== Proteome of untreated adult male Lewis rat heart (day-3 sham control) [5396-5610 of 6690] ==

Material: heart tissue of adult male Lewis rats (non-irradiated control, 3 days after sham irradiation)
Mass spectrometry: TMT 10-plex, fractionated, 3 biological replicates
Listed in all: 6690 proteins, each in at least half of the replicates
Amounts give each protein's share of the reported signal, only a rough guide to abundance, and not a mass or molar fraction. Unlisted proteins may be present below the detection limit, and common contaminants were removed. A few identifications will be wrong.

Sgf29 – SAGA-associated factor 29 [8.6 ppm]
Ushbp1 – Harmonin-binding protein USHBP1 [8.6 ppm]
Rragd – Ras-related GTP binding D (Predicted), isoform CRA_b [8.6 ppm]
Riok3 – Serine/threonine-protein kinase RIO3 [8.6 ppm]
Msh6 – MutS homolog 6 [8.6 ppm]
Phlda3 – Pleckstrin homology-like domain family A member 3 [8.6 ppm]
Apbb1 – Amyloid beta precursor protein binding family B member 1 [8.6 ppm]
Lrrc17 – Leucine-rich repeat-containing 17 [8.5 ppm]
Mst1 – Macrophage stimulating 1 (Hepatocyte growth factor-like) [8.5 ppm]
Ints5 – Integrator complex subunit 5 [8.5 ppm]
Mmp14 – Matrix metalloproteinase-14 [8.5 ppm]
Bcr – Breakpoint cluster region protein [8.5 ppm]
Ccdc88a – Coiled coil domain-containing 88A [8.5 ppm]
Kbtbd12 – Uncharacterized protein [8.5 ppm]
F11r – Junctional adhesion molecule A [8.5 ppm]
Vezf1 – Vascular endothelial zinc finger 1 [8.5 ppm]
Ap4b1 – AP complex subunit beta [8.5 ppm]
Rit1 – Ras-like without CAAX 1 [8.5 ppm]
Opcml – Opioid-binding protein/cell adhesion molecule [8.4 ppm]
Col4a5 – Collagen type IV alpha 5 chain [8.4 ppm]
Polr3a – DNA-directed RNA polymerase subunit [8.4 ppm]
Ube2a – Ubiquitin-conjugating enzyme E2A [8.4 ppm]
MELODY – MKL1-elongated derivative of yield protein [8.4 ppm]
Wnt-11 – Protein Wnt [8.4 ppm]
Rab34 – Ras-related protein Rab-34 [8.4 ppm]
Cilp – Cartilage intermediate layer protein [8.4 ppm]
Rab27a – Ras-related protein Rab-27A [8.4 ppm]
Tnrc6a – Trinucleotide repeat-containing 6a [8.4 ppm]
Mtg2 – Mitochondrial ribosome-associated GTPase 2 [8.4 ppm]
Trmt1 – tRNA (guanine(26)-N(2))-dimethyltransferase [8.3 ppm]
Arl6ip6 – ADP-ribosylation factor-like protein 6-interacting protein 6 [8.3 ppm]
AK6 – Adenylate kinase isoenzyme 6 [8.3 ppm]
Tnrc6b – Trinucleotide repeat-containing 6B [8.3 ppm]
Phyhip – Phytanoyl-CoA hydroxylase-interacting protein [8.3 ppm]
Gas7 – Growth arrest-specific protein 7 [8.3 ppm]
Phactr2 – Phosphatase and actin regulator 2 [8.3 ppm]
Oasl – 2'-5'-oligoadenylate synthase-like protein 1 [8.3 ppm]
Cfap36 – Cilia- and flagella-associated protein 36 [8.3 ppm]
Bop1 – Ribosome biogenesis protein BOP1 [8.3 ppm]
Sharpin – Sharpin [8.3 ppm]
Fam91a1 – Fam91a1 protein [8.3 ppm]
Gtf3c5 – General transcription factor IIIC subunit 5 [8.3 ppm]
Gtf3c2 – General transcription factor IIIC, polypeptide 2, beta [8.3 ppm]
Bysl – Bystin [8.3 ppm]
Ubxn2a – UBX domain-containing protein 2A [8.2 ppm]
Stx3 – Syntaxin-3 [8.2 ppm]
Bfar – Bifunctional apoptosis regulator [8.2 ppm]
Surf2 – Surfeit 2 [8.2 ppm]
Zc3h13 – Zinc finger CCCH type-containing 13 [8.2 ppm]
Specc1 – Sperm antigen with calponin homology and coiled-coil domains 1 [8.2 ppm]
Aebp1 – Adipocyte enhancer-binding protein 1 [8.2 ppm]
Bod1 – Biorientation of chromosomes in cell division protein 1 [8.2 ppm]
F1MAS3 – Uncharacterized protein [8.2 ppm]
RGD1309104 – Similar to RIKEN cDNA 1700025G04 gene [8.2 ppm]
Gng10 – Guanine nucleotide-binding protein subunit gamma [8.2 ppm]
O35355 – Guanine nucleotide-binding protein subunit gamma [8.2 ppm]
Megf6 – Multiple epidermal growth factor-like domains protein 6 [8.2 ppm]
Zfp800 – Zinc finger protein 800 [8.2 ppm]
Pum2 – Pumilio 2 (Drosophila) [8.2 ppm]
Rfk [8.2 ppm]
Ddx3 – DEAD (Asp-Glu-Ala-Asp) box polypeptide 3 [8.1 ppm]
Clk3 – Dual specificity protein kinase CLK3 [8.1 ppm]
Krit1 – KRIT1, ankyrin repeat containing [8.1 ppm]
Scaper – S-phase cyclin A-associated protein in the ER [8.1 ppm]
Plvap – Plasmalemma vesicle-associated protein [8.1 ppm]
Lss – Lanosterol synthase [8.1 ppm]
Pm20d1 – Peptidase M20 domain-containing 1 [8.1 ppm]
Serpinb1a – Leukocyte elastase inhibitor A [8.1 ppm]
Pdss2 – All trans-polyprenyl-diphosphate synthase PDSS2 [8.1 ppm]
Arl5a – ADP-ribosylation factor-like protein 5A [8.1 ppm]
Rpa2 – Replication protein A 32 kDa subunit [8.1 ppm]
Rab3il1 – Guanine nucleotide exchange factor for Rab-3A [8 ppm]
Cul7 – Cullin-7 [8 ppm]
Srcap – Snf2-related CREBBP activator protein [8 ppm]
Acsl4 – Long-chain-fatty-acid--CoA ligase 4 [8 ppm]
Stard5 – Similar to StAR-related protein 1-4E (Predicted), isoform CRA_a [8 ppm]
Bst1 – ADP-ribosyl cyclase/cyclic ADP-ribose hydrolase 2 [8 ppm]
Borcs8 – BLOC-1-related complex subunit 8 [8 ppm]
Rcbtb2 – RCC1 and BTB domain-containing protein 2 [8 ppm]
Dync2h1 – Cytoplasmic dynein 2 heavy chain 1 [8 ppm]
Nppa – Natriuretic peptide A [8 ppm]
Abhd1 – Protein ABHD1 [8 ppm]
Eno2 – Gamma-enolase [8 ppm]
Slc41a3 – Solute carrier family 41 member 3 [8 ppm]
Mdk – Midkine [8 ppm]
Bmi1 – BMI1 proto-oncogene, polycomb ring finger [7.9 ppm]
Nipsnap1 – Nipsnap1 protein [7.9 ppm]
Pomk – Protein O-mannose kinase [7.9 ppm]
Trim33 – Tripartite motif-containing 33 [7.9 ppm]
Atg4b – Cysteine protease ATG4B [7.9 ppm]
Gps2 – G protein pathway suppressor 2 [7.9 ppm]
Nckap5l – NCK-associated protein 5-like [7.9 ppm]
Cyp2u1 – Cytochrome P450 2U1 [7.9 ppm]
Eci3 – Enoyl-Coenzyme A delta isomerase 3 [7.9 ppm]
Apobr – Apolipoprotein B receptor [7.9 ppm]
Rhob – Rho-related GTP-binding protein RhoB [7.9 ppm]
Dhx32 – DEAH-box helicase 32 (putative) [7.9 ppm]
Kdm6a – [histone H3]-trimethyl-L-lysine(27) demethylase [7.9 ppm]
Cdk13 – Cyclin-dependent kinase 13 [7.9 ppm]
Rnf11l1 – Ring finger protein 11-like 1 [7.9 ppm]
Sp110 – Sp110 nuclear body protein [7.9 ppm]
Bak1 – BAK protein [7.8 ppm]
Psmg2 – Proteasome assembly chaperone 2 [7.8 ppm]
Rbm42 – RNA-binding protein 42 [7.8 ppm]
Ofd1 – OFD1, centriole and centriolar satellite protein [7.8 ppm]
Ipo8 – Importin 8 [7.8 ppm]
Ctdp1 – CTD phosphatase subunit 1 [7.8 ppm]
RGD1308428 – Similar to RIKEN cDNA 4931406P16 [7.8 ppm]
Cdip1 – Cell death-inducing p53-target protein 1 [7.8 ppm]
Poldip3 – DNA polymerase delta-interacting protein 3 [7.8 ppm]
Usf1 – Transcription factor USF-1 [7.8 ppm]
Asah2 – Neutral ceramidase [7.8 ppm]
Ttc5 – Tetratricopeptide repeat protein 5 [7.8 ppm]
Map3k4 – Mitogen activated protein kinase kinase kinase 4 (Predicted) [7.8 ppm]
Kbtbd2 – Kelch repeat and BTB (POZ) domain containing 2 (Predicted), isoform CRA_a [7.8 ppm]
Tldc1 – TBC/LysM-associated domain-containing 1 [7.8 ppm]
Mrpl52 – Mitochondrial ribosomal protein L52 [7.8 ppm]
Snrk – SNF-related serine/threonine-protein kinase [7.8 ppm]
Rab27b – Ras-related protein Rab-27B [7.8 ppm]
Usp20 – Ubiquitinyl hydrolase 1 [7.8 ppm]
Rab29 – Rab7l1 protein [7.8 ppm]
Ptdss1 – Phosphatidylserine synthase 1 [7.8 ppm]
Klhdc4 – Kelch domain containing 4 [7.8 ppm]
ST7 – Suppression of tumorigenicity 7 [7.7 ppm]
Snx15 – Sorting nexin-15 [7.7 ppm]
Gtpbp10 – Claudin 12 (Predicted) [7.7 ppm]
Pkd2 – Polycystin 2, transient receptor potential cation channel [7.7 ppm]
Cnksr3 – Connector enhancer of kinase suppressor of ras 3 [7.7 ppm]
Cpsf2 – Cleavage and polyadenylation specificity factor subunit 2 [7.7 ppm]
Clip4 – CAP-Gly domain-containing linker protein 4 [7.7 ppm]
Inpp5f – Inositol polyphosphate-5-phosphatase F [7.7 ppm]
Asf1a – Anti-silencing function 1A histone chaperone [7.7 ppm]
Ppp1r14c – Protein phosphatase 1 regulatory subunit 14C [7.7 ppm]
Amdhd2 – N-acetylglucosamine-6-phosphate deacetylase [7.7 ppm]
Saal1 – Bq135360 [7.7 ppm]
Uros – RCG47444, isoform CRA_a [7.7 ppm]
Med16 – Mediator of RNA polymerase II transcription subunit 16 [7.7 ppm]
LOC102546764 – Cx9C motif-containing protein 4-like [7.7 ppm]
Cstf2t – Cleavage stimulation factor, 3' pre-RNA subunit 2, tau [7.6 ppm]
Nrm – Nurim [7.6 ppm]
Exosc3 – Exosome component 3 [7.6 ppm]
Cnpy4 – Canopy 4 homolog (Zebrafish) [7.6 ppm]
Tspo – Translocator protein [7.6 ppm]
Neurl4 – G protein pathway suppressor 2 (Predicted) [7.6 ppm]
Asnsd1 – Asparagine synthetase domain-containing 1 [7.6 ppm]
Fads2 – Acyl-CoA 6-desaturase [7.6 ppm]
Ccdc186 [7.6 ppm]
Dr1 – Protein Dr1 [7.6 ppm]
Lrig1 – Leucine-rich repeats and immunoglobulin-like domains 1 [7.6 ppm]
Accs – Accs protein [7.6 ppm]
Arhgap25 – Rho GTPase-activating protein 25 [7.6 ppm]
Fam107b – Protein FAM107B [7.6 ppm]
Ccdc80 – Coiled-coil domain-containing protein 80 [7.6 ppm]
Hmg20a – High mobility group 20A [7.6 ppm]
Zbtb7a – Zinc finger and BTB domain containing 7a [7.5 ppm]
Taf2 – TATA-box-binding protein-associated factor 2 [7.5 ppm]
Rab9a – Ras-related protein Rab-9A [7.5 ppm]
Atp6ap1 – ATPase, H+ transporting, lysosomal accessory protein 1 [7.5 ppm]
Efr3b – EFR3 homolog B [7.5 ppm]
Btbd9 – BTB/POZ domain-containing protein 9 [7.5 ppm]
Mras – Ras-related protein M-Ras [7.5 ppm]
Fam135a – Family with sequence similarity 135, member A [7.5 ppm]
Smg5 – SMG5 nonsense mediated mRNA decay factor [7.5 ppm]
Usp46 – Ubiquitin carboxyl-terminal hydrolase 46 [7.5 ppm]
C4bpb – C4b-binding protein beta chain [7.5 ppm]
Tm7sf2 – Transmembrane 7 superfamily member 2 [7.5 ppm]
Add2 – Beta-adducin [7.5 ppm]
Vezt – Vezatin [7.5 ppm]
Lrch4 – Leucine-rich repeats and calponin homology domain-containing 4 [7.4 ppm]
LOC691485 – Hypothetical protein LOC691485 [7.4 ppm]
Abi3 – ABI family, member 3 [7.4 ppm]
Fgf12 – Fibroblast growth factor 12 [7.4 ppm]
Plpp6 – Polyisoprenoid diphosphate/phosphate phosphohydrolase PLPP6 [7.4 ppm]
Lgr6 – Leucine-rich repeat-containing G protein-coupled receptor 6 [7.4 ppm]
Aptx – Aprataxin [7.4 ppm]
Slc29a2 – Equilibrative nucleoside transporter 2 [7.4 ppm]
Rnls – Renalase [7.3 ppm]
Fbxl4 – F-box and leucine-rich repeat protein 4 [7.3 ppm]
NET – Transporter [7.3 ppm]
C2cd2l – C2CD2-like [7.3 ppm]
Wdr43 – WD repeat-containing protein 43 [7.3 ppm]
Rmnd5a – Required for meiotic nuclear division 5 homolog A [7.3 ppm]
Cnot11 – CCR4-NOT transcription complex subunit 11 [7.3 ppm]
Wdr91 – WD repeat-containing protein 91 [7.3 ppm]
Papss2 – 3'-phosphoadenosine 5'-phosphosulfate synthase 2 [7.3 ppm]
Mmrn1 – Multimerin 1 [7.3 ppm]
Ulk3 – Serine/threonine-protein kinase ULK3 [7.3 ppm]
Ralbp1 – RalA-binding protein 1 [7.3 ppm]
Tnpo2 – Transportin 2 [7.3 ppm]
Fam102b – Family with sequence similarity 102, member B [7.3 ppm]
Cgnl1 – Cingulin-like 1 [7.3 ppm]
Svip – Small VCP/p97-interacting protein [7.3 ppm]
Phf14 – Phf14 protein [7.3 ppm]
Utp4 – Cirrhosis, autosomal recessive 1A (Human) [7.3 ppm]
Rogdi – Protein rogdi homolog [7.3 ppm]
Pex13 – Peroxisomal membrane protein PEX13 [7.3 ppm]
Gtf2a1 – Transcription initiation factor IIA subunit 1 [7.3 ppm]
Mgat1 – Alpha-1,3-mannosyl-glycoprotein 2-beta-N-acetylglucosaminyltransferase [7.3 ppm]
Faim – Fas apoptotic inhibitory molecule 1 [7.3 ppm]
Mterf1 – Mitochondrial transcription termination factor 1 [7.2 ppm]
Ebpl – EBP-like [7.2 ppm]
Tfeb – Transcription factor EB [7.2 ppm]
Smyd3 – Histone-lysine N-methyltransferase [7.2 ppm]
Exosc4 – Exosome component 4 [7.2 ppm]
Vps37a – Similar to DNA segment, Chr 8, ERATO Doi 531, expressed, isoform CRA_c [7.2 ppm]
Cnrip1 – CB1 cannabinoid receptor-interacting protein 1 [7.2 ppm]
Alg5 – ALG5, dolichyl-phosphate beta-glucosyltransferase [7.2 ppm]
Gramd2b – GRAM domain-containing protein 2B [7.2 ppm]
Ctdspl2 – CTD small phosphatase-like protein 2 [7.2 ppm]
C1qtnf7 – C1q and TNF-related 7 [7.2 ppm]
Snrpf – Small nuclear ribonucleoprotein F [7.2 ppm]
Rnf40 – E3 ubiquitin-protein ligase BRE1B [7.2 ppm]
Chd8 – Chromodomain-helicase-DNA-binding protein 8 [7.2 ppm]
Sin3b – RCG38713, isoform CRA_b [7.2 ppm]
Meaf6 – MYST/Esa1-associated factor 6 [7.2 ppm]